## Clip2, CAP-Gly domain-containing linker protein 2 in Rattus norvegicus [O55156]

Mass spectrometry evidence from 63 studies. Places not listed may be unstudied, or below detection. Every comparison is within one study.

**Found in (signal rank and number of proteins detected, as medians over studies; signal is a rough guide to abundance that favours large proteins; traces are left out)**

• neurointermediate lobe of pituitary [#300 of 7400 (2 studies, 210 to 380)]
• lateral septum [#240 of 3800 (1 study)]
• medial prefrontal cortex [#320 of 4500 (1 study)]
• cortical neurons [#340 of 3300 (2 studies, 220 to 450)]
• visual cortex [#300 of 1900 (1 study)]
• nucleus accumbens [#620 of 5900 (2 studies, 380 to 850)]
• INS-1 cells [#610 of 5000 (1 study)]
• frontal cortex [#740 of 5800 (2 studies, 360 to 1100)]
• medial amygdala [#700 of 4500 (1 study)]
• neocortex [#660 of 3300 (1 study)]
• hippocampus [#760 of 4200 (10 studies, middle half 510 to 1100)]
• cerebellar white matter [#860 of 4900 (1 study)]
• NR8383 cells [#800 of 3700 (2 studies, 730 to 860)]
• INS-1 832/13 cells [#780 of 3200 (1 study)]
• trigeminal ganglion [#1000 of 4800 (1 study)]
• oligodendrocyte precursor cells [#870 of 3400 (1 study)]
• cerebellum molecular layer [#1200 of 5100 (1 study)]
• spinal cord [#1300 of 5500 (4 studies, 1000 to 2200)]
• INS-1E cells [#1800 of 10000 (1 study)]
• PC12 cells [#1100 of 2900 (2 studies, 280 to 1900)]
• brain [#1200 of 3100 (6 studies, 680 to 1300)]
• spinal dorsal horn [#890 of 1700 (1 study)]
• cardiac fibroblasts [#1300 of 2800 (1 study)]
• cultured neuronal cells [#2100 of 6300 (1 study)]
• cerebral cortex [#1700 of 3900 (1 study)]
• bone marrow mesenchymal stromal cells [#2700 of 7300 (1 study)]
• spleen [#1600 of 2600 (1 study)]
• cardiomyocytes [#2200 of 4700 (2 studies, 1900 to 2500)]
• kidney [#3000 of 7300 (3 studies, 1600 to 4800)]
• lung [#3100 of 7600 (2 studies, 3000 to 3200)]
• heart [#2700 of 5500 (2 studies, 2600 to 2900)]
• prostate [#2300 of 3900 (1 study)]
• submandibular gland [#2600 of 4700 (1 study)]
• astrocytes [#2500 of 3700 (1 study)]
• glomerulus [#3800 of 6200 (1 study)]
• left atrium [#3700 of 5600 (1 study)]
• right atrium [#3800 of 5700 (1 study)]
• heart primordium [#4800 of 7200 (1 study)]

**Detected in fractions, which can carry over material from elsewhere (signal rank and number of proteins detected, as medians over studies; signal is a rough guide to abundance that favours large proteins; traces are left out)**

• frontal cortex, synaptosomes [#390 of 6700 (1 study)]
• cultured neurons, membranes [#300 of 2300 (1 study)]
• INS-1E cells, membranes [#700 of 9300 (1 study)]
• hippocampus, synaptoneurosomes [#510 of 3800 (1 study)]

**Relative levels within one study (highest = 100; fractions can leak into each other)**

• fractions of INS-1E cells: membranes 100, whole 32, nucleus 11, cytoplasm 9

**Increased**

• Tbx18 transduction vs GFP transduction — neonatal rat ventricular myocytes in culture — 2x (n=5)

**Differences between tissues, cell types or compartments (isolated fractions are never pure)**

• synaptic vesicle fraction vs synaptosome fraction — Rattus norvegicus brain — 6.2x lower (n=3)
• cytoplasm vs total lysate — Rattus norvegicus INS-1E cells — 4.8x lower (n=3)
• membrane fraction vs total lysate — Rattus norvegicus INS-1E cells — 2.4x higher (n=3)
• nucleus vs total lysate — Rattus norvegicus INS-1E cells — 3x lower (n=3)
• kidney vs lung — Rattus norvegicus — 2.2x higher (n=8, technical repeats)

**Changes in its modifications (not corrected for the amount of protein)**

• S50 phosphorylation (O55156): thapsigargin vs untreated — differentiated rat L6 myotubes — quantified only in thapsigargin (n=4)